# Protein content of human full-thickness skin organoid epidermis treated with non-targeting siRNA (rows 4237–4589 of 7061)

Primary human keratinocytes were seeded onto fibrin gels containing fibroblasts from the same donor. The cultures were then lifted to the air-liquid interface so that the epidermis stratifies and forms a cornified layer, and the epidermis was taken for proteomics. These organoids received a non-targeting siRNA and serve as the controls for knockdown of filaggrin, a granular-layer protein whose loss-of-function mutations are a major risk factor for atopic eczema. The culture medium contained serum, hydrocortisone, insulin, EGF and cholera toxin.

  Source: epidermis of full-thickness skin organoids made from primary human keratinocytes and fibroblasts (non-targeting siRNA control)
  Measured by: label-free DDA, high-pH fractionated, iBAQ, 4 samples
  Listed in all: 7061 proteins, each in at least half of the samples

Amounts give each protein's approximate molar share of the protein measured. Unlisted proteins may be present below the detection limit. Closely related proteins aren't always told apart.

| rank | gene | accession | share (ppm) | detected in |
| --- | --- | --- | --- | --- |
| 4237 | PPP4R3A | Q6IN85 | 2 | 4/4 |
| 4238 | USP46/USP12 | P62068 | 2 | 4/4 |
| 4239 | NOPCHAP1 | Q8N5I9 | 2 | 4/4 |
| 4240 | DHX32 | Q7L7V1 | 2 | 4/4 |
| 4241 | PDCL | Q13371 | 2 | 3/4 |
| 4242 | DUS2 | Q9NX74 | 2 | 4/4 |
| 4243 | ERI3 | O43414 | 2 | 3/4 |
| 4244 | LYZ | P61626 | 2 | 4/4 |
| 4245 | ARHGAP32 | A7KAX9 | 2 | 4/4 |
| 4246 | DUSP22 | Q9NRW4 | 2 | 4/4 |
| 4247 | EEIG1 | Q5T9C2 | 2 | 4/4 |
| 4248 | PPP2R2D | Q66LE6 | 2 | 4/4 |
| 4249 | COMMD7 | Q86VX2 | 2 | 3/4 |
| 4250 | Mzt1 | Q8BUR9 | 2 | 3/4 |
| 4251 | TVP23C/TVP23B | Q96ET8 | 2 | 4/4 |
| 4252 | DHX38 | Q92620 | 2 | 4/4 |
| 4253 | TMEM160 | Q9NX00 | 2 | 3/4 |
| 4254 | TUT7 | Q5VYS8 | 2 | 4/4 |
| 4255 | WDR45 | Q9Y484 | 2 | 4/4 |
| 4256 | HSDL1 | Q3SXM5 | 2 | 4/4 |
| 4257 | GRPEL2 | Q8TAA5 | 2 | 3/4 |
| 4258 | SLC25A15 | Q9Y619 | 2 | 4/4 |
| 4259 | TIMM17A | Q99595 | 2 | 3/4 |
| 4260 | LUZP1 | Q86V48 | 2 | 4/4 |
| 4261 | IRF9 | Q00978 | 2 | 4/4 |
| 4262 | NOP14 | P78316 | 2 | 4/4 |
| 4263 | PLEKHA2 | Q9HB19 | 2 | 4/4 |
| 4264 | TMEM259 | Q4ZIN3 | 2 | 4/4 |
| 4265 | FHIT | P49789 | 2 | 4/4 |
| 4266 | MREG | Q8N565 | 2 | 3/4 |
| 4267 | MFN2 | O95140 | 2 | 4/4 |
| 4268 | XAB2 | Q9HCS7 | 2 | 4/4 |
| 4269 | CDC27 | P30260 | 2 | 3/4 |
| 4270 | DIMT1 | Q9UNQ2 | 2 | 4/4 |
| 4271 | DCAF8 | Q5TAQ9 | 2 | 4/4 |
| 4272 | C3orf38 | Q5JPI3 | 2 | 3/4 |
| 4273 | PMM1 | Q92871 | 2 | 4/4 |
| 4274 | SNCA | P37840 | 2 | 4/4 |
| 4275 | STAU2 | Q9NUL3 | 2 | 4/4 |
| 4276 | PDZD8 | Q8NEN9 | 2 | 4/4 |
| 4277 | KIAA1671 | Q9BY89 | 2 | 4/4 |
| 4278 | MTG1 | Q9BT17 | 2 | 4/4 |
| 4279 | ZFYVE21 | Q9BQ24 | 2 | 3/4 |
| 4280 | STK10 | O94804 | 2 | 3/4 |
| 4281 | TAPBPL | Q9BX59 | 2 | 3/4 |
| 4282 | THTPA | Q9BU02 | 2 | 4/4 |
| 4283 | CTR9 | Q6PD62 | 2 | 4/4 |
| 4284 | TREX1 | Q9NSU2 | 2 | 4/4 |
| 4285 | ATG14 | Q6ZNE5 | 2 | 4/4 |
| 4286 | RRP7A | Q9Y3A4 | 2 | 4/4 |
| 4287 | CMIP | Q8IY22 | 2 | 4/4 |
| 4288 | MRPS30 | Q9NP92 | 2 | 3/4 |
| 4289 | OSBPL1A | Q9BXW6 | 2 | 3/4 |
| 4290 | PHF14 | O94880 | 2 | 3/4 |
| 4291 | SLC27A1 | Q6PCB7 | 2 | 4/4 |
| 4292 | FHIP1A | Q05DH4 | 2 | 4/4 |
| 4293 | PPP1R18 | Q6NYC8 | 2 | 4/4 |
| 4294 | MMAA | Q8IVH4 | 2 | 4/4 |
| 4295 | AGR2 | O95994 | 2 | 4/4 |
| 4296 | DHX57 | Q6P158 | 2 | 4/4 |
| 4297 | BORCS8 | Q96FH0 | 2 | 3/4 |
| 4298 | PCBD2 | Q9H0N5 | 2 | 4/4 |
| 4299 | EPHA4 | P54764 | 2 | 4/4 |
| 4300 | CPSF4 | O95639 | 2 | 4/4 |
| 4301 | EMC10 | Q5UCC4 | 2 | 4/4 |
| 4302 | BSPRY | Q5W0U4 | 2 | 4/4 |
| 4303 | MSTO1 | Q9BUK6 | 1.9 | 4/4 |
| 4304 | SMPD1 | P17405 | 1.9 | 4/4 |
| 4305 | BRAT1 | Q6PJG6 | 1.9 | 4/4 |
| 4306 | OARD1 | Q9Y530 | 1.9 | 4/4 |
| 4307 | TRAF2 | Q12933 | 1.9 | 4/4 |
| 4308 | TREX2 | Q9BQ50 | 1.9 | 4/4 |
| 4309 | PEX5 | P50542 | 1.9 | 4/4 |
| 4310 | SMPDL3A | Q92484 | 1.9 | 3/4 |
| 4311 | OGFRL1 | Q5TC84 | 1.9 | 4/4 |
| 4312 | SLC35F6 | Q8N357 | 1.9 | 3/4 |
| 4313 | SMARCC1 | Q92922 | 1.9 | 4/4 |
| 4314 | CLP1 | Q92989 | 1.9 | 4/4 |
| 4315 | MAP4K5 | Q9Y4K4 | 1.9 | 4/4 |
| 4316 | TXLNA | P40222 | 1.9 | 3/4 |
| 4317 | SSBP2/SSBP3 | P81877 | 1.9 | 3/4 |
| 4318 | MPHOSPH10 | O00566 | 1.9 | 4/4 |
| 4319 | GTF2B | Q00403 | 1.9 | 4/4 |
| 4320 | PHAX | Q9H814 | 1.9 | 4/4 |
| 4321 | CDK1 | P06493 | 1.9 | 4/4 |
| 4322 | RABEPK | Q7Z6M1 | 1.9 | 4/4 |
| 4323 | ASDURF | L0R819 | 1.9 | 3/4 |
| 4324 | SAP30BP | Q9UHR5 | 1.9 | 4/4 |
| 4325 | WDR74 | Q6RFH5 | 1.9 | 4/4 |
| 4326 | ARHGAP5 | Q13017 | 1.9 | 4/4 |
| 4327 | NUDT18 | Q6ZVK8 | 1.9 | 4/4 |
| 4328 | INTS14 | Q96SY0 | 1.9 | 4/4 |
| 4329 | RPTOR | Q8N122 | 1.9 | 4/4 |
| 4330 | VPS39 | Q96JC1 | 1.9 | 4/4 |
| 4331 | AP5Z1 | O43299 | 1.9 | 4/4 |
| 4332 | HYI | Q5T013 | 1.9 | 3/4 |
| 4333 | VPS37C | A5D8V6 | 1.9 | 3/4 |
| 4334 | TARBP2 | Q15633 | 1.9 | 3/4 |
| 4335 | ITGA5 | P08648 | 1.9 | 4/4 |
| 4336 | SMG9 | Q9H0W8 | 1.9 | 4/4 |
| 4337 | TMEM115 | Q12893 | 1.9 | 4/4 |
| 4338 | ARL6IP6 | Q8N6S5 | 1.9 | 4/4 |
| 4339 | TRIP12 | Q14669 | 1.9 | 4/4 |
| 4340 | SELENOH | Q8IZQ5 | 1.9 | 3/4 |
| 4341 | HPF1 | Q9NWY4 | 1.9 | 3/4 |
| 4342 | LMF2 | Q9BU23 | 1.9 | 4/4 |
| 4343 | DNAJC5 | Q9H3Z4 | 1.9 | 3/4 |
| 4344 | MRPL54 | Q6P161 | 1.9 | 3/4 |
| 4345 | TNFAIP8 | O95379 | 1.9 | 4/4 |
| 4346 | ISCU | Q9H1K1 | 1.9 | 3/4 |
| 4347 | CCDC127 | Q96BQ5 | 1.9 | 4/4 |
| 4348 | ELP5 | Q8TE02 | 1.8 | 4/4 |
| 4349 | MAP4K4 | O95819 | 1.8 | 4/4 |
| 4350 | RMND1 | Q9NWS8 | 1.8 | 3/4 |
| 4351 | DAG1 | Q14118 | 1.8 | 4/4 |
| 4352 | RBKS | Q9H477 | 1.8 | 4/4 |
| 4353 | FAM120B | Q96EK7 | 1.8 | 4/4 |
| 4354 | NFKBIA | P25963 | 1.8 | 3/4 |
| 4355 | CEP170B | Q9Y4F5 | 1.8 | 4/4 |
| 4356 | GDE1 | Q9NZC3 | 1.8 | 3/4 |
| 4357 | RARS2 | Q5T160 | 1.8 | 4/4 |
| 4358 | PTEN | P60484 | 1.8 | 3/4 |
| 4359 | SLC12A4 | Q9UP95 | 1.8 | 4/4 |
| 4360 | EPB41L5 | Q9HCM4 | 1.8 | 4/4 |
| 4361 | PTGR3 | Q8N4Q0 | 1.8 | 4/4 |
| 4362 | PDP1 | Q9P0J1 | 1.8 | 4/4 |
| 4363 | MTMR14 | Q8NCE2 | 1.8 | 4/4 |
| 4364 | CCZ1/CCZ1B | P86791 | 1.8 | 4/4 |
| 4365 | PLEKHA7 | Q6IQ23 | 1.8 | 4/4 |
| 4366 | DUSP12 | Q9UNI6 | 1.8 | 4/4 |
| 4367 | DIP2A | Q14689 | 1.8 | 4/4 |
| 4368 | BABAM1 | Q9NWV8 | 1.8 | 4/4 |
| 4369 | ARR3 | P36575 | 1.8 | 4/4 |
| 4370 | POLD1 | P28340 | 1.8 | 4/4 |
| 4371 | KCTD12 | Q96CX2 | 1.8 | 4/4 |
| 4372 | GEMIN6 | Q8WXD5 | 1.8 | 4/4 |
| 4373 | ZDHHC5 | Q9C0B5 | 1.8 | 4/4 |
| 4374 | LGALS9 | O00182 | 1.8 | 3/4 |
| 4375 | RTF2 | Q9BY42 | 1.8 | 3/4 |
| 4376 | PLEKHA5 | Q9HAU0 | 1.8 | 4/4 |
| 4377 | MICU1 | Q9BPX6 | 1.8 | 4/4 |
| 4378 | LPGAT1 | Q92604 | 1.8 | 4/4 |
| 4379 | YTHDF3 | Q7Z739 | 1.8 | 4/4 |
| 4380 | MFAP1 | P55081 | 1.8 | 4/4 |
| 4381 | GCC1 | Q96CN9 | 1.8 | 4/4 |
| 4382 | SYVN1 | Q86TM6 | 1.8 | 4/4 |
| 4383 | UTP6 | Q9NYH9 | 1.8 | 4/4 |
| 4384 | VRK1 | Q99986 | 1.8 | 4/4 |
| 4385 | VIPAS39 | Q9H9C1 | 1.8 | 4/4 |
| 4386 | PLEKHN1 | Q494U1 | 1.8 | 4/4 |
| 4387 | CALCOCO2 | Q13137 | 1.8 | 4/4 |
| 4388 | FBXW9 | Q5XUX1 | 1.8 | 4/4 |
| 4389 | PSAPL1 | Q6NUJ1 | 1.8 | 4/4 |
| 4390 | EMC4 | Q5J8M3 | 1.8 | 4/4 |
| 4391 | RPF1 | Q9H9Y2 | 1.8 | 4/4 |
| 4392 | TNPO2 | O14787 | 1.8 | 3/4 |
| 4393 | TUBGCP3 | Q96CW5 | 1.8 | 4/4 |
| 4394 | NCF2 | P19878 | 1.8 | 4/4 |
| 4395 | ASAP1 | Q9ULH1 | 1.8 | 4/4 |
| 4396 | RPAP1 | Q9BWH6 | 1.8 | 4/4 |
| 4397 | NSUN4 | Q96CB9 | 1.8 | 4/4 |
| 4398 | NFYB | P25208 | 1.8 | 3/4 |
| 4399 | ATP7A | Q04656 | 1.8 | 4/4 |
| 4400 | RPS19BP1 | Q86WX3 | 1.8 | 4/4 |
| 4401 | CXorf38 | Q8TB03 | 1.8 | 4/4 |
| 4402 | XPNPEP3 | Q9NQH7 | 1.8 | 4/4 |
| 4403 | HIF1AN | Q9NWT6 | 1.8 | 4/4 |
| 4404 | CARNMT1 | Q8N4J0 | 1.8 | 4/4 |
| 4405 | CYP20A1 | Q6UW02 | 1.8 | 3/4 |
| 4406 | ELAC2 | Q9BQ52 | 1.8 | 4/4 |
| 4407 | COQ8B | Q96D53 | 1.8 | 3/4 |
| 4408 | FRG1 | Q14331 | 1.8 | 4/4 |
| 4409 | PUS7 | Q96PZ0 | 1.8 | 4/4 |
| 4410 | PPAN | Q9NQ55 | 1.7 | 4/4 |
| 4411 | PLXNA1 | Q9UIW2 | 1.7 | 4/4 |
| 4412 | RRP15 | Q9Y3B9 | 1.7 | 4/4 |
| 4413 | RIOX1 | Q9H6W3 | 1.7 | 4/4 |
| 4414 | CTSZ | Q9UBR2 | 1.7 | 3/4 |
| 4415 | HACD2 | Q6Y1H2 | 1.7 | 2/4 |
| 4416 | GPR108 | Q9NPR9 | 1.7 | 4/4 |
| 4417 | ALDH1B1 | P30837 | 1.7 | 3/4 |
| 4418 | GGCX | P38435 | 1.7 | 4/4 |
| 4419 | MUC21 | Q5SSG8 | 1.7 | 2/4 |
| 4420 | COL6A1 | P12109 | 1.7 | 4/4 |
| 4421 | Abhd17b | Q7M759 | 1.7 | 4/4 |
| 4422 | ALKBH4 | Q9NXW9 | 1.7 | 4/4 |
| 4423 | PTDSS2 | Q9BVG9 | 1.7 | 4/4 |
| 4424 | ANKMY2 | Q8IV38 | 1.7 | 3/4 |
| 4425 | ARAF | P10398 | 1.7 | 4/4 |
| 4426 | RFC4 | P35249 | 1.7 | 3/4 |
| 4427 | TPPP | O94811 | 1.7 | 3/4 |
| 4428 | IFIT1 | P09914 | 1.7 | 4/4 |
| 4429 | GOLGA1 | Q92805 | 1.7 | 4/4 |
| 4430 | PPP1R21 | Q6ZMI0 | 1.7 | 4/4 |
| 4431 | IL1RAP | Q9NPH3 | 1.7 | 4/4 |
| 4432 | MDP1 | Q86V88 | 1.7 | 4/4 |
| 4433 | ELP6 | Q0PNE2 | 1.7 | 4/4 |
| 4434 | PRKAB1 | Q9Y478 | 1.7 | 3/4 |
| 4435 | POGLUT3 | Q7Z4H8 | 1.7 | 3/4 |
| 4436 | AJUBA | Q96IF1 | 1.7 | 4/4 |
| 4437 | PLXNB1 | O43157 | 1.7 | 4/4 |
| 4438 | MAP1S | Q66K74 | 1.7 | 4/4 |
| 4439 | NELFCD | Q8IXH7 | 1.7 | 4/4 |
| 4440 | MTMR12 | Q9C0I1 | 1.7 | 4/4 |
| 4441 | FAM210A | Q96ND0 | 1.7 | 4/4 |
| 4442 | MRPS15 | P82914 | 1.7 | 3/4 |
| 4443 | CDKN2B | P42772 | 1.7 | 4/4 |
| 4444 | CWC27 | Q6UX04 | 1.7 | 4/4 |
| 4445 | SNX15 | Q9NRS6 | 1.7 | 4/4 |
| 4446 | TYSND1 | Q2T9J0 | 1.7 | 4/4 |
| 4447 | ARMC8 | Q8IUR7 | 1.7 | 4/4 |
| 4448 | AIG1 | Q9NVV5 | 1.7 | 3/4 |
| 4449 | GNB1L | Q9BYB4 | 1.7 | 4/4 |
| 4450 | CFD | P00746 | 1.7 | 4/4 |
| 4451 | PNPLA8 | Q9NP80 | 1.7 | 4/4 |
| 4452 | GLE1 | Q53GS7 | 1.7 | 4/4 |
| 4453 | ASAP2 | O43150 | 1.7 | 4/4 |
| 4454 | NHSL1 | Q5SYE7 | 1.7 | 4/4 |
| 4455 | TBC1D10B | Q4KMP7 | 1.7 | 4/4 |
| 4456 | KCTD4 | Q8WVF5 | 1.7 | 3/4 |
| 4457 | PI4KB | Q9UBF8 | 1.7 | 4/4 |
| 4458 | SPG21 | Q9NZD8 | 1.7 | 3/4 |
| 4459 | DAPK3 | O43293 | 1.7 | 4/4 |
| 4460 | PSME4 | Q14997 | 1.7 | 4/4 |
| 4461 | COL6A3 | P12111 | 1.7 | 4/4 |
| 4462 | CLN5 | O75503 | 1.7 | 4/4 |
| 4463 | FAM241A | Q8N8J7 | 1.7 | 4/4 |
| 4464 | ZFYVE1 | Q9HBF4 | 1.7 | 4/4 |
| 4465 | FAM8A1 | Q9UBU6 | 1.7 | 4/4 |
| 4466 | RBM22 | Q9NW64 | 1.7 | 3/4 |
| 4467 | PIGO | Q8TEQ8 | 1.7 | 4/4 |
| 4468 | TEX10 | Q9NXF1 | 1.7 | 4/4 |
| 4469 | TRPT1 | Q86TN4 | 1.7 | 3/4 |
| 4470 | FOXK1 | P85037 | 1.6 | 4/4 |
| 4471 | PPIL4 | Q8WUA2 | 1.6 | 4/4 |
| 4472 | FZD6 | O60353 | 1.6 | 4/4 |
| 4473 | HYCC1 | Q9BYI3 | 1.6 | 3/4 |
| 4474 | OXA1L | Q15070 | 1.6 | 4/4 |
| 4475 | DDX20 | Q9UHI6 | 1.6 | 4/4 |
| 4476 | IMP4 | Q96G21 | 1.6 | 4/4 |
| 4477 | DDX54 | Q8TDD1 | 1.6 | 4/4 |
| 4478 | LIG4 | P49917 | 1.6 | 4/4 |
| 4479 | MAD1L1 | Q9Y6D9 | 1.6 | 4/4 |
| 4480 | METTL16 | Q86W50 | 1.6 | 4/4 |
| 4481 | GALNT7 | Q86SF2 | 1.6 | 4/4 |
| 4482 | NAA35 | Q5VZE5 | 1.6 | 4/4 |
| 4483 | PPCDC | Q96CD2 | 1.6 | 4/4 |
| 4484 | TTC5 | Q8N0Z6 | 1.6 | 4/4 |
| 4485 | SRR | Q9GZT4 | 1.6 | 3/4 |
| 4486 | KIDINS220 | Q9ULH0 | 1.6 | 4/4 |
| 4487 | EPM2AIP1 | Q7L775 | 1.6 | 4/4 |
| 4488 | TELO2 | Q9Y4R8 | 1.6 | 4/4 |
| 4489 | CPD | O75976 | 1.6 | 4/4 |
| 4490 | NELFB | Q8WX92 | 1.6 | 4/4 |
| 4491 | CUX1 | P39880 | 1.6 | 4/4 |
| 4492 | RRAD | P55042 | 1.6 | 3/4 |
| 4493 | TDP2 | O95551 | 1.6 | 3/4 |
| 4494 | COQ3 | Q9NZJ6 | 1.6 | 4/4 |
| 4495 | COQ5 | Q5HYK3 | 1.6 | 4/4 |
| 4496 | CNEP1R1 | Q8N9A8 | 1.6 | 4/4 |
| 4497 | KDF1 | Q8NAX2 | 1.6 | 4/4 |
| 4498 | BACH1 | O14867 | 1.6 | 4/4 |
| 4499 | MINPP1 | Q9UNW1 | 1.6 | 4/4 |
| 4500 | SEMA4B | Q9NPR2 | 1.6 | 4/4 |
| 4501 | NMNAT1 | Q9HAN9 | 1.6 | 3/4 |
| 4502 | ATP6V0A4 | Q9HBG4 | 1.6 | 4/4 |
| 4503 | CCDC12 | Q8WUD4 | 1.6 | 2/4 |
| 4504 | PTK2B | Q14289 | 1.6 | 4/4 |
| 4505 | ARGLU1 | Q9NWB6 | 1.6 | 2/4 |
| 4506 | ZNRD2 | O60232 | 1.6 | 4/4 |
| 4507 | TBCK | Q8TEA7 | 1.6 | 4/4 |
| 4508 | CYFIP2 | Q96F07 | 1.6 | 4/4 |
| 4509 | CCDC9 | Q9Y3X0 | 1.6 | 3/4 |
| 4510 | GORASP1 | Q9BQQ3 | 1.6 | 4/4 |
| 4511 | ARHGAP35 | Q9NRY4 | 1.6 | 4/4 |
| 4512 | AP4M1 | O00189 | 1.6 | 4/4 |
| 4513 | CREB1/CREM | P16220 | 1.6 | 3/4 |
| 4514 | FHIP2B | Q86V87 | 1.6 | 4/4 |
| 4515 | NDC1 | Q9BTX1 | 1.6 | 4/4 |
| 4516 | NUBPL | Q8TB37 | 1.6 | 4/4 |
| 4517 | MORC3 | Q14149 | 1.6 | 4/4 |
| 4518 | TTC39A | Q5SRH9 | 1.6 | 3/4 |
| 4519 | Smad4 | P97471 | 1.6 | 3/4 |
| 4520 | PDCD2L | Q9BRP1 | 1.6 | 4/4 |
| 4521 | MTA3 | Q9BTC8 | 1.6 | 4/4 |
| 4522 | NUP42 | O15504 | 1.6 | 3/4 |
| 4523 | PLBD2 | Q8NHP8 | 1.6 | 4/4 |
| 4524 | PIK3C2B | O00750 | 1.6 | 4/4 |
| 4525 | UBA7 | P41226 | 1.6 | 4/4 |
| 4526 | HSPG2 | P98160 | 1.6 | 4/4 |
| 4527 | ORC5 | O43913 | 1.6 | 4/4 |
| 4528 | KLC4 | Q9NSK0 | 1.6 | 4/4 |
| 4529 | SLC25A40 | Q8TBP6 | 1.6 | 4/4 |
| 4530 | RAB27A | P51159 | 1.6 | 4/4 |
| 4531 | PTPN2 | P17706 | 1.6 | 4/4 |
| 4532 | DDX55 | Q8NHQ9 | 1.6 | 3/4 |
| 4533 | CWF19L1 | Q69YN2 | 1.6 | 4/4 |
| 4534 | MCC | P23508 | 1.6 | 4/4 |
| 4535 | LARP7 | Q4G0J3 | 1.6 | 4/4 |
| 4536 | MGAT2 | Q10469 | 1.6 | 4/4 |
| 4537 | PIK3R1 | P27986 | 1.6 | 4/4 |
| 4538 | ZNF385A | Q96PM9 | 1.6 | 4/4 |
| 4539 | CMPK2 | Q5EBM0 | 1.6 | 4/4 |
| 4540 | SCO2 | O43819 | 1.6 | 4/4 |
| 4541 | NCBP3 | Q53F19 | 1.6 | 4/4 |
| 4542 | SURF1 | Q15526 | 1.6 | 4/4 |
| 4543 | WDR7 | Q9Y4E6 | 1.6 | 4/4 |
| 4544 | RNF14 | Q9UBS8 | 1.6 | 3/4 |
| 4545 | CEBPB | P17676 | 1.5 | 3/4 |
| 4546 | TSR3 | Q9UJK0 | 1.5 | 4/4 |
| 4547 | POP5 | Q969H6 | 1.5 | 4/4 |
| 4548 | TNIP1 | Q15025 | 1.5 | 3/4 |
| 4549 | MSRB2 | Q9Y3D2 | 1.5 | 4/4 |
| 4550 | POLR1F | Q3B726 | 1.5 | 3/4 |
| 4551 | TTC7A | Q9ULT0 | 1.5 | 4/4 |
| 4552 | MARK1 | Q9P0L2 | 1.5 | 3/4 |
| 4553 | CARD19 | Q96LW7 | 1.5 | 4/4 |
| 4554 | PTPN13 | Q12923 | 1.5 | 4/4 |
| 4555 | DDX19B | Q9UMR2 | 1.5 | 3/4 |
| 4556 | CLIC5/CLIC6 | Q9NZA1 | 1.5 | 3/4 |
| 4557 | PHF6 | Q8IWS0 | 1.5 | 3/4 |
| 4558 | SH2D3A | Q9BRG2 | 1.5 | 4/4 |
| 4559 | KANK1 | Q14678 | 1.5 | 4/4 |
| 4560 | ZNF598 | Q86UK7 | 1.5 | 4/4 |
| 4561 | DNAJA4 | Q8WW22 | 1.5 | 3/4 |
| 4562 | RBM34 | P42696 | 1.5 | 4/4 |
| 4563 | POGLUT1 | Q8NBL1 | 1.5 | 4/4 |
| 4564 | VTI1A | Q96AJ9 | 1.5 | 2/4 |
| 4565 | CUL4B | Q13620 | 1.5 | 4/4 |
| 4566 | PSEN1 | P49768 | 1.5 | 4/4 |
| 4567 | KIF1B | O60333 | 1.5 | 4/4 |
| 4568 | ZC3HAV1L | Q96H79 | 1.5 | 4/4 |
| 4569 | MED23 | Q9ULK4 | 1.5 | 4/4 |
| 4570 | FKBPL | Q9UIM3 | 1.5 | 4/4 |
| 4571 | FASTKD5 | Q7L8L6 | 1.5 | 4/4 |
| 4572 | THBS1 | P07996 | 1.5 | 4/4 |
| 4573 | PAXBP1 | Q9Y5B6 | 1.5 | 3/4 |
| 4574 | FAM83F | Q8NEG4 | 1.5 | 4/4 |
| 4575 | H1-1 | Q02539 | 1.5 | 4/4 |
| 4576 | DYNLT1 | P63172 | 1.5 | 3/4 |
| 4577 | RND3 | P61587 | 1.5 | 4/4 |
| 4578 | TRABD | Q9H4I3 | 1.5 | 3/4 |
| 4579 | RGS20 | O76081 | 1.5 | 3/4 |
| 4580 | NAAA | Q02083 | 1.5 | 4/4 |
| 4581 | RPP38 | P78345 | 1.5 | 4/4 |
| 4582 | SELENBP1 | Q13228 | 1.5 | 3/4 |
| 4583 | RNASET2 | O00584 | 1.5 | 4/4 |
| 4584 | CTDSPL | O15194 | 1.5 | 3/4 |
| 4585 | ZER1 | Q7Z7L7 | 1.5 | 4/4 |
| 4586 | GTF3C1 | Q12789 | 1.5 | 4/4 |
| 4587 | GLYR1 | Q49A26 | 1.5 | 4/4 |
| 4588 | CLASP2 | O75122 | 1.5 | 4/4 |
| 4589 | TEN1 | Q86WV5 | 1.5 | 2/4 |